**SLC2A6, Solute carrier family 2, facilitated glucose transporter member 6, Homo sapiens [Q9UGQ3]**

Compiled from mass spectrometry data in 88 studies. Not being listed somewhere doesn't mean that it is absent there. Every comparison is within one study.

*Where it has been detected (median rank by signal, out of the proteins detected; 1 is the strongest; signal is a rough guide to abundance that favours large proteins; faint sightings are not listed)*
• skin mast cells; #1000 of 2900 (1 study)
• adipose tissue mast cells; #1000 of 3000 (1 study)
• A549-ACE2 cells (Homo sapiens with Severe acute respiratory syndrome-related coronavirus); #1500 of 5700 (1 study)
• A549-ACE2 cells; #1700 of 5700 (1 study)
• A549-ACE2 cells (Homo sapiens with Severe acute respiratory syndrome coronavirus 2); #1800 of 5700 (1 study)
• dermal fibroblasts; #2200 of 7500 (2 studies, 400 to 3900)
• monocyte-derived mature dendritic cells; #1700 of 3900 (1 study)
• mature monocyte-derived dendritic cells (Homo sapiens with human herpesvirus 1); #1700 of 3800 (1 study)
• mature monocyte-derived dendritic cells; #1700 of 3800 (1 study)
• monocyte-derived mature dendritic cells (Homo sapiens with Human alphaherpesvirus 1); #1800 of 3900 (1 study)
• monocyte-derived mature dendritic cells (Homo sapiens with Human alphaherpesvirus 2); #1900 of 3900 (1 study)
• mature monocyte-derived dendritic cells (Homo sapiens with human herpesvirus 2); #1900 of 3800 (1 study)
• iPSC-derived microglia; #2400 of 5000 (2 studies, 1100 to 3700)
• hepatic stellate cells; #2800 of 6400 (1 study)
• granulosa cells; #2800 of 5700 (1 study)
• macrophages; #2300 of 3900 (1 study)
• liver sinusoidal endothelial cells; #3200 of 6800 (1 study)
• skin-derived mast cells; #2500 of 4100 (1 study)
• intermediate monocytes; #2600 of 4100 (1 study)
• monocyte-derived macrophages; #3200 of 5700 (7 studies, 1100 to 4300)
• SCaBER cells; #3100 of 5400 (1 study)
• A549 cells; #4000 of 8600 (2 studies, 3500 to 4400)
• astrocytes; #3100 of 4800 (2 studies, 2600 to 3500)
• astrocytes (Homo sapiens with Severe acute respiratory syndrome coronavirus 2); #3400 of 5600 (1 study)
• astrocytes (Homo sapiens with Human immunodeficiency virus 1 with Severe acute respiratory syndrome coronavirus 2); #3400 of 5600 (1 study)
• cultured adipocytes; #3600 of 6000 (1 study)
• THP-1 macrophages; #3600 of 5500 (1 study)
• PC-3 cells; #4600 of 9000 (1 study)
• NCI-H660 cells; #4700 of 9500 (1 study)
• proximal tubular epithelial cells; #3900 of 6400 (1 study)
• mesenchymal stem cells; #4100 of 6800 (1 study)
• N/TERT-1 keratinocytes; #4100 of 6900 (1 study)
• RKO cells; #4300 of 7300 (1 study)
• microglia; #4300 of 7200 (1 study)
• SUM159PT cells; #3900 of 5600 (1 study)
• blood outgrowth endothelial cells; #4700 of 8300 (1 study)
• IMR-90 cells; #4500 of 7500 (1 study)
• LS180 cells; #5500 of 11000 (1 study)
• PEO1 cells; #4200 of 6300 (1 study)
• germinal vesicle oocytes; #4200 of 6000 (1 study)
• MCF7 cells; #5000 of 8600 (1 study)
• cholangiocytes; #4800 of 7500 (1 study)
• Ramos cells; #4500 of 6600 (1 study)
• glioma stem cells; #4700 of 7000 (1 study)
• Huh7 cells; #5300 of 9000 (4 studies, 2400 to 6100)
• hESC-derived organoids; #4800 of 7200 (1 study)
• OV231 cells; #4800 of 7200 (1 study)
• endothelial colony forming cells; #5200 of 8300 (1 study)
• liver endothelial cells; #5300 of 8400 (1 study)
• kidney endothelial cells; #5300 of 8500 (1 study)
• iPSC-derived neurons; #5000 of 7400 (2 studies, 4300 to 5700)
• lung endothelial cells; #5500 of 8500 (1 study)
• cardiac endothelial cells; #5600 of 8400 (1 study)
• LNCaP cells; #5800 of 8800 (1 study)
• ARPE-19 cells; #5700 of 8300 (1 study)
• PSN1 cells; #6000 of 8900 (1 study)

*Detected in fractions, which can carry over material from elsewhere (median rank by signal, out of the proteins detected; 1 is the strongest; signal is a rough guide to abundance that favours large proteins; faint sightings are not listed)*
• A549 cells, late endosomes (Homo sapiens with Influenza A virus); #470 of 7200 (1 study)
• ARPE-19 cells, late endosomes; #360 of 2400 (1 study)
• SK-N-BE(2)-C cells, plasma membrane; #1500 of 4900 (1 study)
• A549 cells, early endosomes (Homo sapiens with Influenza A virus); #2200 of 7400 (1 study)

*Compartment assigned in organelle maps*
• lysosome; SGBS adipocytes, iNeurons

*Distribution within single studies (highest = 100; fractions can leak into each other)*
• pleura cancer cell lines 100, kidney cancer cell lines 67, thyroid cancer cells 57, pancreas cancer cell lines 57, down to bone cancer cell lines 22
• BT-549 cells 100, HCC1187 cells 31, HCC1569 cells 31, HCC1937 cells 27, down to MCF7 cells 12
• SUM149PT cells 100, BT-20 cells 89, HCC1419 cells 83, MDA-MB-157 cells 81, down to MCF7 cells 31
• HCC2157 cells 100, BT-549 cells 77, SUM185PE cells 52, HCC1937 cells 35, down to MDA-MB-453 cells 19
• hepatic stellate cells 100, liver sinusoidal endothelial cells 64, Kupffer cells 12
• CCRF-SB cells 100, COG-LL-356h cells 89, MN-60 cells 85, CCRF-CEM cells 61, down to MHH-CALL-4 cells 14
• fractions of MDA-MB-231 cells: small extracellular vesicles 100, blebbisomes 83, large extracellular vesicles 82, motile vesicles 42

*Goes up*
• cisplatin vs dimethylformamide vehicle — human A549 lung carcinoma cells — 1.5× (n=5)
• 1 µM Compound X (18 h) vs DMSO vehicle — primary human intrahepatic cholangiocytes grown in culture — 1.7× (n=3)
• 3 µM Compound X (18 h) vs DMSO vehicle — primary human intrahepatic cholangiocytes grown in culture — 1.9× (n=3)
• covalent PIN1 inhibitor CL71 vs DMSO — cultured human cells — 1.3× (n=2)
• covalent PIN1 inhibitor CL74 vs DMSO — cultured human cells — 1.3× (n=2)
• conversion into adipocyte-like cells vs non-converted fibroblasts — normal human dermal fibroblasts cultured in vitro — 7.6× (n=6)
• rosiglitazone vs solvent control — adipocytes differentiated in culture from stromal vascular fraction cells of human subcutaneous adipose tissue — 7× (n=7)
• gefitinib-resistant HCC827/GR vs parental HCC827 — human HCC827 lung adenocarcinoma cells — quantified only in GR resistant (n=3)
• 14 days on 2D polystyrene vs day 0 — CD34-positive hematopoietic stem cells from mobilized peripheral blood of healthy donors, expanded in vitro — 1.6× (n=4)
• 14 days on 3D PDMS scaffolds vs day 0 — CD34-positive hematopoietic stem cells from mobilized peripheral blood of healthy donors, expanded in vitro — 1.7× (n=4)
• 10 mM FAC with copper vs untreated — human Huh7 hepatoma cells — 1.5× (n=4)
• replicative senescent vs proliferative, both ATP-supplemented — NP-40-soluble fraction of human IMR90 lung fibroblasts — 1.6× (n=4)
• serum starvation (0.01% FBS, 1 day) vs complete medium — proliferative early-passage human IMR90 lung fibroblasts — 3.4× (n=3)
• day 7 of neuronal induction vs undifferentiated iPSCs — human iPSC-derived cells carrying doxycycline-inducible NGN2, cultured feeder-free — 1.6× (n=3)
• day 14 of neuronal induction vs undifferentiated iPSCs — human iPSC-derived cells carrying doxycycline-inducible NGN2, cultured feeder-free — 2.2× (n=3)
• IFNγ plus LPS vs IL-4 (48 h) — macrophages differentiated from human induced pluripotent stem cells — quantified only in M1 IFNγ+LPS (n=3)
• 1000 nM PTN vs untreated — human iPSC-derived microglia-like cells — 1.6× (n=4)
• day 7 of differentiation vs day 0 iPSCs — human Ff-I01 iPSCs differentiated into hepatocyte-like cells in 2D culture — 1.8× (n=3)
• day 9 of differentiation vs day 0 iPSCs — human Ff-I01 iPSCs differentiated into hepatocyte-like cells in 2D culture — 1.7× (n=3)
• day 21 of differentiation vs day 0 iPSCs — human Ff-I01 iPSCs differentiated into hepatocyte-like cells in 2D culture — 1.8× (n=3)
• TNF (24 h) vs untreated — cultured human lung microvascular endothelial cells — 2.2× (n=3)
• TGF-β1 (10 days) vs untreated — human MCF10A cells — 3.7× (n=2)
• long-term estrogen-deprived (LTED) cells in their own estrogen-free medium vs parental cells in normal medium — human MCF7 breast cancer cells — quantified only in LTED (n=3)
• tamoxifen-resistant (TAMR) cells with 4-hydroxytamoxifen vs parental cells in normal medium — human MCF7 breast cancer cells — quantified only in TAMR (n=3)
• long-term estrogen deprivation vs parental regular medium — human MCF7 breast cancer cells — 18× (n=3)
• palbociclib (7 days) vs DMSO, in serum-containing medium — human MDA-MB-231 breast cancer cells — 3.6× (n=2)
• palbociclib (7 days) vs DMSO, serum-free medium for the last 24 h — human MDA-MB-231 breast cancer cells — 2.5× (n=3)
• M1 polarization (LPS + IFN-gamma) vs M2 polarization (IL-4 + IL-13) — in vitro polarized macrophages derived from blood monocytes of healthy donors — 3.7× (n=3)
• wheldone (1 µM, 24 h) vs DMSO — human OVCAR3 ovarian cancer cells — 1.5× (n=3)
• RMC-7977 (168 h) vs DMSO — human PANC-1 pancreatic cancer cells — 2.8× (n=3)
• sotorasib plus JWJ-01-306 vs sotorasib alone (3 days) — human pancreatic ductal adenocarcinoma cells — 1.8× (n=3)
• JWJ-01-306 (5 days) vs DMSO — human pancreatic ductal adenocarcinoma cells — 1.6× (n=3)
• CTCF degradation by IAA (48 h) vs untreated — human SEM B-cell acute lymphoblastic leukemia cells carrying an auxin-inducible degron on CTCF — 1.6× (n=3)
• differentiation for 10 days vs undifferentiated, wild type — human SH-SY5Y neuroblastoma cells — 3.5× (n=3)
• EL133 vs Bardoxolone — human U2OS cells — 1.8× (n=4)

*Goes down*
• 22Rv1 prostate cancer cells vs benign RWPE-1 cells, both in MEM — human 22Rv1 prostate cancer cells vs human RWPE-1 benign prostate epithelial cells — quantified only in RWPE-1 MEM (n=3)
• riboflavin-deficient vs 1 µM riboflavin medium, 144 h — human A375 melanoma cells — 1.7× (n=5)
• LYSET knockout vs wild type — lysosomes purified from human HEK293T cells — 3.6× (n=3)
• iPSC 201B7 vs parental dermal fibroblasts — human induced pluripotent stem cells 201B7 vs human dermal fibroblasts HDF1388 in culture — 3.1× (n=3)
• LNCaP prostate cancer cells vs benign RWPE-1 cells, both in MEM — human LNCaP prostate cancer cells vs human RWPE-1 benign prostate epithelial cells — quantified only in RWPE-1 MEM (n=3)
• CL1-5 cell line vs CL1-0 cell line — membrane proteins from human lung adenocarcinoma cell lines — quantified only in CL1-0 (n=3)
• M2c (M-CSF, then IL-10) vs M1 (GM-CSF, then LPS and IFN-γ) — primary human monocyte-derived macrophages differentiated in vitro from blood CD14+ monocytes — quantified only in M1 (n=4)
• CAF-induced MDSC vs immature dendritic cells — monocyte-derived myeloid cells from healthy human blood donors — 1.8× (n=3)
• 5 uM brequinar (7 days) vs DMSO — human PaTu-8902 pancreatic cancer cells — 1.7× (n=3)
• SW620 vs SW480 cells — human SW620 colorectal adenocarcinoma cells vs human SW480 colorectal adenocarcinoma cells — 1.7× (n=3)

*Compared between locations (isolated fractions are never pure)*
• late vs early endosomes, infected without amphotericin B — Homo sapiens A549 cells — 7.4× higher (n=3)
• hepatic stellate cells vs hepatocytes — Homo sapiens — quantified only in Stellate cells (n=3)
• MoVes vs small EVs — extracellular vesicles from human MDA-MB-231 breast cancer cells — 2.2× lower (n=3)

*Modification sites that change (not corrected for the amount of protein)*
• S23 phosphorylation (Q9UGQ3): 10% serum (10 min) vs untreated — human cardiac myocytes (HCM) in culture — 2× higher (n=4)
• S23 phosphorylation (Q9UGQ3): SCF (8 min) vs untreated — human skin-derived mast cells cultured from skin — 2.9× higher (n=3)
• S23 phosphorylation (Q9UGQ3): SCF (30 min) vs untreated — human skin-derived mast cells cultured from skin — 2.1× higher (n=3)
• S23 phosphorylation (Q9UGQ3): SCF (8 min) vs untreated — human skin-derived mast cells cultured from foreskin tissue — 3.4× higher (n=3)
• S23 phosphorylation (Q9UGQ3): SCF (30 min) vs untreated — human skin-derived mast cells cultured from foreskin tissue — 2.1× higher (n=3)
• S496 phosphorylation (Q9UGQ3): DYRK1A(WT)-SFB overexpression vs parental — human RPE-1 retinal pigment epithelial cells — 1.4× higher (n=4)
• S496 phosphorylation (Q9UGQ3): kinase-dead DYRK1A(K188R)-SFB vs wild-type DYRK1A-SFB overexpression — human RPE-1 retinal pigment epithelial cells — 2.7× lower (n=4)